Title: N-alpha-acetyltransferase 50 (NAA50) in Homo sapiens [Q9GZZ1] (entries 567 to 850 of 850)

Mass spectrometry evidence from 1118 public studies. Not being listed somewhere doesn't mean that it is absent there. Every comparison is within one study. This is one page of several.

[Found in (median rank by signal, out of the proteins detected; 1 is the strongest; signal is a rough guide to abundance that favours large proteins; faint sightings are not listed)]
  monocyte-derived mature dendritic cells (Homo sapiens with Human alphaherpesvirus 1): #2100 of 3900 (1 study)
  bone marrow mesenchymal stromal cells: #2600 of 5800 (1 study)
  HSC-6 cells: #1900 of 3200 (1 study)
  HFFF2 cells (Homo sapiens with Human betaherpesvirus 5): #2800 of 6800 (1 study)
  CD8+ CAR-T cells: #2700 of 6400 (1 study)
  PeTa cells: #2100 of 3700 (1 study)
  N/TERT-1 keratinocytes: #2900 of 6900 (1 study)
  brainstem organoids: #1900 of 3000 (1 study)
  kidney: #2300 of 4500 (1 study)
  CD4+ T cells: #3000 of 7700 (2 studies, 1600 to 4500)
  acute myeloid leukemia cells: #2300 of 4300 (1 study)
  skeletal muscle myotubes: #2100 of 3600 (1 study)
  Burkitt lymphoma tumor: #2400 of 4900 (1 study)
  intrahepatic cholangiocarcinoma cell lines: #1800 of 2700 (1 study)
  colon: #2400 of 4600 (4 studies, 2100 to 3000)
  mature monocyte-derived dendritic cells (Homo sapiens with human herpesvirus 1): #2100 of 3800 (1 study)
  UPMM3 cells: #2000 of 3200 (1 study)
  lung tumor: #2600 of 5700 (4 studies, 1300 to 4200)
  muscle-tendon tissue: #1900 of 3000 (1 study)
  brain organoids (Homo sapiens with Oropouche virus): #2600 of 5200 (1 study)
  hepatocyte-like cells: #2000 of 3300 (1 study)
  pelvis: #2600 of 5400 (1 study)
  ileum: #2100 of 3500 (1 study)
  Patu-T cells: #1900 of 2800 (1 study)
  exocrine pancreas parenchyma: #2800 of 5900 (1 study)
  conventional CD4+ T cells: #2000 of 3000 (1 study)
  olfactory neuroepithelial cells: #2000 of 2900 (1 study)
  lung: #2800 of 5800 (5 studies, 610 to 3400)
  skin: #2300 of 4200 (6 studies, 1200 to 3700)
  colon goblet cells: #3000 of 6800 (1 study)
  retinal pigment epithelium: #3100 of 7100 (1 study)
  hepatic stellate cells: #2900 of 6400 (1 study)
  mature monocyte-derived dendritic cells: #2300 of 3800 (1 study)
  prefrontal cortex: #3400 of 8500 (1 study)
  regulatory T cells: #2000 of 3100 (1 study)
  intestinal epithelial cell monolayers: #2700 of 5500 (1 study)
  UPMD2 cells: #2100 of 3200 (1 study)
  medulloblastoma tumor: #3400 of 8300 (1 study)
  CuFi-5 cells: #2200 of 3700 (1 study)
  vertebra bone marrow: #2700 of 5400 (1 study)
  colorectal adenoma: #2700 of 5200 (2 studies, 2600 to 2800)
  brown adipocytes: #2100 of 3100 (1 study)
  neutrophils: #2300 of 3800 (2 studies, 1300 to 3300)
  cytotrophoblast progenitor cells: #2000 of 2900 (1 study)
  pancreas: #3000 of 6300 (2 studies, 2500 to 3500)
  endometrium: #2400 of 4000 (1 study)
  HFFF2 cells: #3100 of 6700 (1 study)
  right atrium: #2800 of 5200 (2 studies, 2500 to 3000)
  SCC-25 cells: #2200 of 3300 (1 study)
  cartilage chondrocytes: #2100 of 3100 (1 study)
  intermediate monocytes: #2500 of 4100 (1 study)
  HepAD38 cells: #2500 of 4400 (1 study)
  iPSC-derived astrocytes: #3200 of 6800 (4 studies, 2500 to 4600)
  urothelial cells: #3400 of 7500 (1 study)
  urothelial cells (Homo sapiens with BK polyomavirus): #3400 of 7500 (1 study)
  vertebra: #3000 of 5700 (1 study)
  choroid plexus organoids: #3100 of 6300 (1 study)
  breast: #3200 of 6600 (2 studies, 2700 to 3800)
  left ventricle: #3100 of 6200 (3 studies, 3000 to 3200)
  synovial fibroblasts: #3100 of 6000 (1 study)
  chronic lymphocytic leukemia cells: #2500 of 3800 (3 studies, 1900 to 2700)
  astrocytes (Homo sapiens with Severe acute respiratory syndrome coronavirus 2): #3000 of 5600 (1 study)
  transplanted colon organoids: #3300 of 6700 (1 study)
  RH36 cells: #2600 of 4300 (1 study)
  VL-17A cells: #3200 of 6100 (1 study)
  cortical organoids: #2900 of 4900 (3 studies, 1800 to 2900)
  kidney tubulointerstitium: #3400 of 6800 (1 study)
  macrophages: #2600 of 3900 (1 study)
  rectal cancer: #2600 of 4000 (1 study)
  ovarian carcinoma: #2700 of 4400 (1 study)
  hepatocyte spheroids: #2500 of 3700 (1 study)
  liver: #2900 of 4900 (13 studies, middle half 2400 to 3200)
  pancreatic islets: #3200 of 5800 (2 studies, 2900 to 3400)
  skull bone marrow: #2800 of 4300 (1 study)
  primary hepatocytes: #3100 of 5400 (2 studies, 3000 to 3100)
  kidney organoids: #2700 of 4200 (1 study)
  astrocytes (Homo sapiens with Human immunodeficiency virus 1 with Severe acute respiratory syndrome coronavirus 2): #3200 of 5600 (1 study)
  myocardium: #3300 of 6000 (1 study)
  monocytes: #2600 of 3900 (1 study)
  white matter: #3600 of 6900 (1 study)
  kidney cortex: #3400 of 6200 (1 study)
  carotid atherosclerotic plaque: #2900 of 4400 (1 study)
  left atrium: #3200 of 5300 (1 study)
  colon mucosa: #3100 of 4900 (1 study)
  hepatocytes: #3000 of 4800 (2 studies, 2500 to 3500)
  peripheral blood leukemia cells: #3300 of 5600 (3 studies, 2900 to 3600)
  brain: #3300 of 5500 (2 studies, 2700 to 3900)
  skull: #3200 of 5100 (1 study)
  CD34+ bone marrow cells: #2800 of 4100 (1 study)
  HSMM-C3 cells: #2800 of 4100 (1 study)
  cerebral cortex: #3400 of 5600 (1 study)
  heart: #3000 of 4400 (1 study)
  proximal tubular epithelial cells: #3600 of 6400 (1 study)
  hippocampal graft (Homo sapiens with Mus musculus): #4000 of 7600 (1 study)
  adrenal gland: #3800 of 6900 (2 studies, 2500 to 5100)
  AML blasts: #3300 of 5000 (1 study)
  midbrain organoids: #3700 of 6300 (1 study)
  craniopharyngioma: #3400 of 5300 (1 study)
  thoracic aorta: #3900 of 6800 (1 study)
  renal proximal tubular epithelial cells (Homo sapiens with BK polyomavirus): #4100 of 7500 (1 study)
  anterior lens capsule: #3600 of 5500 (1 study)
  cultured adipocytes: #3800 of 6000 (1 study)
  renal proximal tubular epithelial cells: #4300 of 7500 (1 study)
  jejunal mucosa: #4000 of 6400 (1 study)
  pleura: #3700 of 5500 (1 study)
  D283 Med cells: #4900 of 9600 (1 study)
  jejunal enterocytes: #4000 of 6200 (1 study)
  peripheral blood AML blasts: #3800 of 5500 (1 study)
  liver spheroids: #4000 of 5900 (1 study)

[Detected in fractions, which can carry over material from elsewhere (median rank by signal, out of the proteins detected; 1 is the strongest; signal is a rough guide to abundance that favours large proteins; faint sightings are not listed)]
  16HBE14o- cells, microvesicles: #460 of 3800 (1 study)
  HEK293 cells, cytosol: #510 of 3500 (1 study)
  LoVo cells, culture medium: #400 of 2100 (1 study)
  apoptotic bodies, extracellular vesicles: #420 of 2200 (1 study)
  WI-26 fibroblasts, culture medium: #400 of 2000 (1 study)
  HEK293F cells, cytoplasm: #700 of 5700 (1 study)
  Expi293F cells, extracellular vesicles: #530 of 2900 (1 study)
  DOK cells, migrasomes: #470 of 2300 (1 study)
  SW480 cells, culture medium: #500 of 2200 (1 study)
  16HBE14o- cells, microvesicles (Homo sapiens with Mycobacteroides abscessus): #720 of 4500 (1 study)
  MDA-MB-231 cells, cytosol: #700 of 4200 (1 study)
  HCT116 cells, culture medium: #550 of 2400 (2 studies, 420 to 670)
  MIA PaCa-2 cells, soluble fraction: #530 of 2000 (1 study)
  COLO 205 cells, culture medium: #560 of 2200 (1 study)
  fibroblasts, cytosol: #940 of 6100 (1 study)
  HT-29 cells, culture medium: #590 of 2200 (1 study)
  K562 cells, NP-40-soluble fraction: #930 of 5400 (1 study)
  PC-3 cells, extracellular vesicles: #770 of 3600 (1 study)
  fibroblasts, cytosol (Homo sapiens with Murine respirovirus): #990 of 5900 (1 study)
  HEK293T cells, microsomes: #1100 of 6400 (1 study)
  HEK293 cells, culture medium: #690 of 2500 (1 study)
  BEAS-2B cells, cytoplasm: #880 of 3800 (1 study)
  HEK293F cells, cytosol: #770 of 2900 (1 study)
  brain microvascular endothelial cells, extracellular vesicles: #810 of 2900 (1 study)
  HNSCC cell lines, culture medium: #830 of 3000 (1 study)
  HCT116 cells, cytoplasm: #810 of 2700 (1 study)
  HEK293 cells, Sarkosyl-soluble fraction: #900 of 3300 (1 study)
  HEK293 cells, soluble fraction: #1000 of 4300 (1 study)
  MDA-MB-231 cells, culture medium: #870 of 3000 (1 study)
  HUVEC, culture medium: #900 of 3100 (1 study)
  IMR-90 cells, soluble fraction: #1400 of 7100 (1 study)
  Huh7 cells, cytoplasm: #1300 of 5700 (1 study)
  iPSC-derived cardiac fibroblast matrix, decellularized extracellular matrix: #1400 of 5700 (1 study)
  IMR-90 cells, insoluble fraction: #1900 of 7300 (1 study)
  foreskin fibroblasts, cytoplasm: #1700 of 5900 (1 study)
  engineered vascular tissue, ECM-enriched extract (guanidine): #2300 of 7800 (1 study)

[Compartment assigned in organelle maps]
  cytosol, including cytoskeleton: HCC827 cells, NCI-H322 cells
  cytosol: SGBS preadipocytes, THP-1 cells, iPSC-CMs

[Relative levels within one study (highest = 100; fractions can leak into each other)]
  autonomic ganglia cancer cell lines 100, haematopoietic and lymphoid cancer cell lines 82, soft tissue cancer cell lines 76, bone cancer cell lines 71, down to biliary tract cancer cell lines 36
  HLF cells 100, HLE cells 90, PH5CH hepatocytes 86, HuH-1 cells 78, down to SNU-387 cells 41
  A431 cells 100, Jurkat cells 86, K562 cells 86, BLM cells 82, down to NCI-H2030 cells 41
  SW1990 cells 100, Panc 10.05 cells 97, MIA PaCa-2 cells 69, PANC-1 cells 58, down to HPAC cells 42
  HLF cells 100, PH5CM-LTb1 cells 99, PH5CH-LTm cells 92, HLE cells 91, down to SNU-387 cells 40
  NIH:OVCAR-3 cells 100, ES-2 cells 84, JHOC-5 cells 72, A2780 cells 63, down to IGROV1 cells 35
  fractions of HEK293T cells: whole 100, microsomes 78, REEP5-positive ER membrane vesicles 48
  fractions of MDA-MB-231 cells: small extracellular vesicles 100, blebbisomes 92, motile vesicles 75, large extracellular vesicles 47

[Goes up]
  adrenocortical tumour vs normal adrenal tissue, in adrenal gland tissue from children: 1.5× (n=32)
  EBV infection (2 days) vs uninfected, in primary B cells isolated from human peripheral blood and cultured: 1.7× (n=3)
  EBV infection (4 days) vs uninfected, in primary B cells isolated from human peripheral blood and cultured: 1.9× (n=3)
  EBV infection (7 days) vs uninfected, in primary B cells isolated from human peripheral blood and cultured: 1.5× (n=3)
  triple-negative breast tumor vs matched adjacent non-tumor tissue, in surgically resected breast tissue from patients with triple-negative breast cancer: 1.8× (n=9)
  SARS-CoV-2 infection (24 h) vs mock, in human Calu-3 cells: 1.5× (n=3)
  48 h after BCR stimulation vs before stimulation, in primary chronic lymphocytic leukemia B cells from peripheral blood of patients, cultured ex vivo: 1.6× (n=6)
  96 h after BCR stimulation vs before stimulation, in primary chronic lymphocytic leukemia B cells from peripheral blood of patients, cultured ex vivo: 1.7× (n=6)
  colon tumour vs non-tumour mucosa, in extracellular vesicles isolated from the interstitium of human colon tissue: 2.3× (n=10)
  primary colorectal carcinoma vs normal adjacent mucosa, in colon tissue of patients with metastatic colorectal cancer: 1.9× (n=4)
  influenza A virus infection vs mock, in human cultured cells: 1.5× (n=3)
  V8 protease (24 h) vs vehicle control, in culture medium of human HaCaT keratinocytes: 2× (n=5)
  MG132 vs DMSO in complete medium, in human HEK293T cells: 1.8× (n=4)
  MG132 vs DMSO in cysteine-free medium, in human HEK293T cells: 2.5× (n=4)
  HNF4A DNA-binding domain deletion vs wild type, at day 16, in immature hepatocytes (day 16 of differentiation) derived from human embryonic stem cells: 1.6× (n=4)
  elesclomol with CuCl2 vs vehicle (DMSO), in human HT-1080 fibrosarcoma cells: 1.7× (n=3)
  iPSC 201B7 vs parental dermal fibroblasts, in human induced pluripotent stem cells 201B7 vs human dermal fibroblasts HDF1388 in culture: 1.8× (n=3)
  JC polyomavirus infection (day 14) vs mock infection, in small extracellular vesicles from the supernatant of human iPSC-derived astrocytes: 1.6× (n=4)
  JC polyomavirus infection (day 21) vs mock infection, in small extracellular vesicles from the supernatant of human iPSC-derived astrocytes: 1.9× (n=4)
  JC polyomavirus infection (day 28) vs mock infection, in small extracellular vesicles from the supernatant of human iPSC-derived astrocytes: 2.1× (n=4)
  chronic BRAF-inhibitor resistant vs parental, both DMSO-treated, in human K029A melanoma cells: 1.6× (n=3)
  PUM2 siRNA vs non-targeting siRNA, in human KGN granulosa tumor cells: 1.5× (n=3)
  hepatocellular carcinoma tumor vs adjacent non-tumor tissue, in liver tissue from patients with hepatocellular carcinoma: 2.3× (n=124)
  hepatocellular carcinoma tumor vs matched adjacent non-tumor tissue, in liver tissue of hepatocellular carcinoma patients: 1.8× (n=8)
  lymphocyte-rich hepatocellular carcinoma vs adjacent normal tissue, in formalin-fixed paraffin-embedded liver tissue from patients with hepatocellular carcinoma: 1.7× (n=13)
  lung tumor vs normal tumor-adjacent tissue, in lung tissue of non-small cell lung cancer patients: 1.5× (n=25)
  12 h after enzymatic dissociation vs undissociated monolayer, in human induced pluripotent stem cell-derived retinal pigment epithelium monolayers: 1.4× (n=3)
  48 h after enzymatic dissociation vs undissociated monolayer, in human induced pluripotent stem cell-derived retinal pigment epithelium monolayers: 1.6× (n=3)
  early-onset Alzheimer's disease vs age-matched cognitively unimpaired younger controls, in post-mortem middle temporal lobe grey matter from human donors: 1.6× (n=11)
  TNF plus cycloheximide (24 h) vs before treatment, in culture supernatant of human THP-1 cells: 2× (n=4)
  U266 EVs vs MM.1s EVs, in extracellular vesicles from human U266 multiple myeloma cells vs extracellular vesicles from human MM.1s multiple myeloma cells: 6.3× (n=3)

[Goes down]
  6 Gy irradiation (48 h) vs untreated, in PBRM1 knockout cells, in human 1BR3-hTERT immortalized fibroblasts: 1.5× (n=2)
  gefitinib (48 h) vs untreated, both with control siRNA, in human A431 epidermoid carcinoma cells: 1.4× (n=3)
  doxycycline-induced EWSR1-ERG knockdown vs untreated, in human CHLA-25 Ewing sarcoma cells with doxycycline-inducible EWSR1-ERG shRNA: 1.5× (n=3)
  cortical organoids (IDMA medium) vs undifferentiated iPSCs, in 10-week cortical organoids differentiated from human induced pluripotent stem cells vs human induced pluripotent stem cells (UCLiOO017-A-1 line): 6.2× (n=3)
  cortical organoids (BrainPhys medium) vs undifferentiated iPSCs, in 10-week cortical organoids differentiated from human induced pluripotent stem cells vs human induced pluripotent stem cells (UCLiOO017-A-1 line): 9.5× (n=3)
  STM METTL3 inhibitor vs DMSO, in cultured human cells: 1.4× (n=4)
  14 days of differentiation (PBS) vs undifferentiated, in human neural stem cells differentiated in culture for 14 days vs human neural stem cells in culture: 1.8× (n=3)
  embryoid body differentiation vs undifferentiated stem cells, in embryoid bodies differentiated from human HS980 embryonic stem cells vs human HS980 embryonic stem cells: 1.5× (n=3)
  doxycycline-induced EWSR1-ERG knockdown vs untreated, in human EW-3 Ewing sarcoma cells with doxycycline-inducible EWSR1-ERG shRNA: 1.6× (n=3)
  gefitinib-resistant HCC827/GR vs parental HCC827, in human HCC827 lung adenocarcinoma cells: 1.9× (n=3)
  MRPS27 knockout vs wild type, in human HEK293 cells: 1.8× (n=4)
  chronic heat stress 39 °C for 4 days vs 37 °C, wild type, in human HEK293T cells: 1.6× (n=3)
  chronic heat stress 39 °C for 4 days vs 37 °C, Hsp90β knockout, in human HEK293T cells: 1.6× (n=3)
  14 days on 2D polystyrene vs day 0, in CD34-positive hematopoietic stem cells from mobilized peripheral blood of healthy donors, expanded in vitro: 1.7× (n=4)
  14 days on 3D PDMS scaffolds vs day 0, in CD34-positive hematopoietic stem cells from mobilized peripheral blood of healthy donors, expanded in vitro: 1.6× (n=4)
  day 12 of hepatogenic differentiation vs day 0 undifferentiated, in human induced pluripotent stem cells undergoing hepatogenic differentiation: 3× (n=4)
  day 12 of HC3X differentiation vs day 0 undifferentiated, in human induced pluripotent stem cells undergoing hepatogenic differentiation: 3.9× (n=4)
  day 20 of HC3X differentiation vs day 0 undifferentiated, in human induced pluripotent stem cells undergoing hepatogenic differentiation: 3.1× (n=4)
  Torin2 (24 h) vs DMSO, in human HMC3 microglial cells: 1.5× (n=3)
  50 µM mitragynine (24 h) vs DMSO vehicle, in human HT-29 colorectal adenocarcinoma cells: 1.6× (n=5)
  ionizing radiation-induced senescence vs proliferating cells, in human hTERT RPE-1 retinal pigment epithelial cells: 1.8× (n=4)
  induced hepatocytes vs iPSCs, both control, in induced hepatocytes differentiated from human iPSCs in culture vs human induced pluripotent stem cells: 2.8× (n=5)
  Ngn2-induced neurons (18 days) vs hiPSCs, in human hiPSC-derived Ngn2-induced neurons vs human hiPSCs: 3× (n=2)
  day 1 vs day 0 of neuronal differentiation, in H9 human embryonic stem cells differentiating into induced neurons by NGN2 induction: 1.5× (n=2)
  day 2 vs day 0 of neuronal differentiation, in H9 human embryonic stem cells differentiating into induced neurons by NGN2 induction: 1.8× (n=2)
  day 4 vs day 0 of neuronal differentiation, in H9 human embryonic stem cells differentiating into induced neurons by NGN2 induction: 2× (n=2)
  day 6 vs day 0 of neuronal differentiation, in H9 human embryonic stem cells differentiating into induced neurons by NGN2 induction: 2.5× (n=2); this study has 3 more such comparisons
  9 days of differentiation vs undifferentiated iPSCs, in human iPSC-derived NGN2-induced glial-free excitatory neurons (igNeurons) differentiated from iPSCs: 2.8× (n=3)
  day 40 neurons vs undifferentiated iPSCs, in human iPSC-derived NGN2-induced glial-free excitatory neurons (igNeurons) differentiated from iPSCs: 4.7× (n=3)
  day 7 of neuronal induction vs undifferentiated iPSCs, in human iPSC-derived cells carrying doxycycline-inducible NGN2, cultured feeder-free: 2.1× (n=3)
  day 14 of neuronal induction vs undifferentiated iPSCs, in human iPSC-derived cells carrying doxycycline-inducible NGN2, cultured feeder-free: 2.5× (n=3)
  day 60 vs day 5 of maturation, cTnC D65A mutant, in human iPSC-derived cardiomyocytes: 2.7× (n=3)
  day 17 of differentiation vs day 0, in human induced pluripotent stem cells differentiated into keratinocytes in culture: 1.9× (n=5)
  day 7 of neuronal differentiation vs undifferentiated iPSCs, in human KOLF2.1J iPSCs differentiated into neurons in culture: 3.1× (n=5)
  day 10 of neuronal differentiation vs undifferentiated iPSCs, in human KOLF2.1J iPSCs differentiated into neurons in culture: 2.5× (n=5)
  day 14 of neuronal differentiation vs undifferentiated iPSCs, in human KOLF2.1J iPSCs differentiated into neurons in culture: 2.7× (n=5)
  day 21 of neuronal differentiation vs undifferentiated iPSCs, in human KOLF2.1J iPSCs differentiated into neurons in culture: 2.8× (n=5)
  day 28 of neuronal differentiation vs undifferentiated iPSCs, in human KOLF2.1J iPSCs differentiated into neurons in culture: 2.7× (n=5)
  day 3 vs day 0 of doxycycline-induced NGN3 differentiation, in human NGN3-inducible iPSC-derived neurons (NGN3m line) differentiated in culture: 2× (n=3)
  day 5 vs day 0 of doxycycline-induced NGN3 differentiation, in human NGN3-inducible iPSC-derived neurons (NGN3m line) differentiated in culture: 2.7× (n=3)
  day 7 of differentiation vs day 0 iPSCs, in human Ff-I01 iPSCs differentiated into hepatocyte-like cells in 2D culture: 2.9× (n=3)
  day 9 of differentiation vs day 0 iPSCs, in human Ff-I01 iPSCs differentiated into hepatocyte-like cells in 2D culture: 2.7× (n=3)
  day 11 of differentiation vs day 0 iPSCs, in human Ff-I01 iPSCs differentiated into hepatocyte-like cells in 2D culture: 3× (n=3)
  day 13 of differentiation vs day 0 iPSCs, in human Ff-I01 iPSCs differentiated into hepatocyte-like cells in 2D culture: 4.1× (n=3); this study has 2 more such comparisons
  differentiation day 2 (48 h) vs proliferating myoblasts (day -1), in immortalized human KM155C25 skeletal muscle satellite cells: 1.3× (n=3)
  differentiation day 3 (72 h) vs proliferating myoblasts (day -1), in immortalized human KM155C25 skeletal muscle satellite cells: 1.3× (n=3)
  differentiation day 4 (96 h) vs proliferating myoblasts (day -1), in immortalized human KM155C25 skeletal muscle satellite cells: 1.3× (n=3)
  day 15 of differentiation vs day 0, wild type, in human LUHMES cells differentiated towards neurons in culture: 3.4× (n=3)
  TGF-β1 (10 days) vs untreated, in human MCF10A cells: 1.3× (n=2)
  co-culture with neural progenitor cells vs spheroids alone, in human MCF-7 breast cancer cells FACS-sorted from 3D spheroids: 1.3× (n=4)
  palbociclib (7 days) vs DMSO, in serum-containing medium, in human MDA-MB-231 breast cancer cells: 1.7× (n=2)
  palbociclib (7 days) vs DMSO, serum-free medium for the last 24 h, in human MDA-MB-231 breast cancer cells: 1.4× (n=3)
  5 uM brequinar (24 h) vs DMSO, in human PaTu-8902 pancreatic cancer cells: 1.4× (n=3)
  500 nM brequinar (7 days) vs DMSO, in human PaTu-8902 pancreatic cancer cells: 2.1× (n=3)
  5 uM brequinar (7 days) vs DMSO, in human PaTu-8902 pancreatic cancer cells: 2× (n=3)
  day 8 vs day 0 of neuronal induction, 2D culture, in human ReNcell neural stem cells differentiated into neurons: 2× (n=2)
  day 18 vs day 0 of neuronal induction, 2D culture, in human ReNcell neural stem cells differentiated into neurons: 1.8× (n=2)
  palbociclib 6 days vs 2 days, in human RPE1 cells arrested in G1 with palbociclib: 1.3× (n=3)
  retinoic acid (7 days) vs vehicle, in human SH-SY5Y neuroblastoma cells: 1.6× (n=3)
  differentiated vs undifferentiated, wild type, in human SH-SY5Y neuroblastoma cells: 2× (n=3)
  retinoic acid in 10% FBS for 6 days vs undifferentiated, in human SH-SY5Y neuroblastoma cells: 1.7× (n=3)
  retinoic acid then retinoic acid plus TPA in 10% FBS for 6 days vs undifferentiated, in human SH-SY5Y neuroblastoma cells: 1.8× (n=3)
  FB23-2 (8 µM, 24 h) vs DMSO, in patient-derived SU-DIPGXIII diffuse midline glioma cells: 2.1× (n=3)
  oxaliplatin vs untreated, both with scramble siRNA, in human SW620 colorectal cancer cells: quantified only in siScramble (n=3)
  oxaliplatin vs untreated, both with OGT knockdown, in human SW620 colorectal cancer cells: quantified only in siOGT (n=3)
  SW620 vs SW480 cells, in human SW620 colorectal adenocarcinoma cells vs human SW480 colorectal adenocarcinoma cells: 1.3× (n=3)
  PMA-differentiated M0 macrophages vs undifferentiated THP-1 monocytes, in PMA-differentiated human THP-1 macrophages vs human THP-1 cells: 1.6× (n=3)

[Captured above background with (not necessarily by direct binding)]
  LncPTEN1 RNA pull-down vs control pull-down, in RNA pull-downs from human A549 lung cancer cell lysates: 3.3× (n=3)
  ATP5A pull-down vs mitochondrial-targeted control, empty vector, DMSO, in streptavidin pull-downs of mitochondrial fractions from human cultured cells expressing TurboID (BF) fusions: 2.8× (n=3)
  K57A-Rlig1 pull-down vs bead control, unstressed cells, in pull-downs with recombinant K57A-Rlig1 from lysates of human HEK293 Rlig1-knockout cells vs pull-downs with beads alone from lysates of human HEK293 Rlig1-knockout cells: quantified only in K57A-Rlig1 (n=3)
  AIFM1-HA pull-down vs mock, in anti-HA pull-downs from human HEK293T AIFM1 knockout cells: 3.1× (n=4)
  RPL28-9xFLAG pull-down vs parental HEK293T pull-down, in anti-FLAG pull-downs from human HEK293T cells: quantified only in RPL28 bait (n=4)
  TurboID-Δ40p53α pull-down vs TurboID alone, in streptavidin pull-downs from human U2OS Flp-In T-REx cells expressing TurboID fusions, induced with tetracycline for 24 h: quantified only in Δ40p53α (n=3)

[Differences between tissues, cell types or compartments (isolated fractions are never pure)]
  nucleus vs cytosol, resting cells, in Homo sapiens CD4+ T cells: 6.3× lower (n=3)
  membrane/organelle fraction vs cytosol, resting cells, in Homo sapiens CD4+ T cells: 3.5× lower (n=3)
  nucleus vs cytoplasm in mock-infected cells, in Homo sapiens cultured cells: 3.2× lower (n=4)
  fibroblasts vs iPSCs, in Homo sapiens: 1.4× lower (n=3)
  foreskin fibroblasts vs H9 embryonic stem cells, in Homo sapiens: 1.6× lower (n=3)
  foreskin fibroblasts vs HS980 embryonic stem cells, in Homo sapiens: 1.3× lower (n=3)
  nuclear vs cytoplasmic fraction, mock-infected, in Homo sapiens foreskin fibroblasts: 3.7× lower (n=3)
  nuclear fraction vs cytoplasmic fraction, in Homo sapiens HEK293F cells: 15× lower (n=4)
  microsomes vs cell lysate, in human HEK293T cells expressing cleavable epitope-tagged REEP5: 1.3× lower (n=3)
  microsomes vs cell lysate, in human HEK293T cells expressing cleavable epitope-tagged SEC61b: 1.4× lower (n=3)
  HepG2 cells vs PH5CH hepatocytes, in Homo sapiens: 1.7× lower (n=3)
  HT-29 cells vs iPSCs, in Homo sapiens: 1.6× higher (n=3)
  Huh-7 Lunet hepatoma cells vs HEK293 cells, in Homo sapiens: 1.5× lower (n=4)
  KURAMOCHI vs NIHOVCAR3 cells, in Homo sapiens: 2.4× lower (n=6)
  liver sinusoidal endothelial cells vs hepatocytes, in Homo sapiens: 3.3× higher (n=3)
  nucleus vs whole cell input, in human neural stem cells: 1.6× lower (n=4)
  nucleus vs cytosol, in human neural stem cells: 1.8× lower (n=4)
  hSYN1::dTomato+ neurons vs SOX2::EGFP+ progenitors at day 40, in Homo sapiens: 1.3× lower (n=3)
  PC3 vs 22RV1 cells, both vehicle controls in full medium, in Homo sapiens: 1.5× higher (n=2)
  RKO cells vs iPSCs, in Homo sapiens: 1.4× higher (n=3)
  extracellular vesicles vs whole cell lysate, in Homo sapiens trophectoderm stem cells: 1.6× lower (n=6)

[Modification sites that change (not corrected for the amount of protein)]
  K152 acetylation (Q9GZZ1): HDAC3 knockout with catalytically inactive HDAC3 vs wild type, in human HAP1 cells: 1.3× lower (n=3)
  K155 ubiquitination (GlyGly-Lys) (Q9GZZ1): SARS-CoV-2 infection (24 h) vs mock, in human A549-ACE2 cells: 1.8× lower (n=4)
  K155 acetylation (Q9GZZ1): MS-275 (3 µM, 24 h) vs untreated, in human HAP1 cells: 1.5× higher (n=3)
  K17 acetylation (Q9GZZ1): HDAC3 knockout with catalytically inactive HDAC3 vs wild type, in human HAP1 cells: 1.5× lower (n=3)